Title: SCPEP1 (Carboxypeptidase) in Equus caballus

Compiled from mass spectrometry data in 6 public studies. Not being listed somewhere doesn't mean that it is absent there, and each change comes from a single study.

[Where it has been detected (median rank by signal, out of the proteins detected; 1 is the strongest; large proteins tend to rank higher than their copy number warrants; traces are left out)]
  yolk sac fluid: no. 110 of 660 (1 study)
  myofibroblasts: no. 860 of 3200 (1 study)
  articular cartilage: no. 850 of 3000 (1 study)
  left atrium: no. 1300 of 2800 (2 studies, 1200 to 1400)
  right atrium: no. 1400 of 3000 (1 study)
  left ventricle: no. 1500 of 2700 (1 study)
  superficial digital flexor tendon: no. 1900 of 4600 (1 study)
  deep digital flexor tendon: no. 1900 of 3900 (1 study)
  common digital extensor tendon: no. 1900 of 3800 (1 study)